Gasterosteus aculeatus G3NGS6 (Fatty acid binding protein 11a)

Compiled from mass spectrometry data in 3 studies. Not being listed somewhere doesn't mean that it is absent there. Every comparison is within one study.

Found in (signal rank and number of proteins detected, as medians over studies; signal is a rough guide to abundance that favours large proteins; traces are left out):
- liver  rank 73 of 710 (1 study)
- body cavity fluid  rank 60 of 150 (1 study)
- body cavity fluid (Gasterosteus aculeatus with Schistocephalus solidus)  rank 96 of 180 (1 study)
- gill  rank 320 of 1200 (1 study)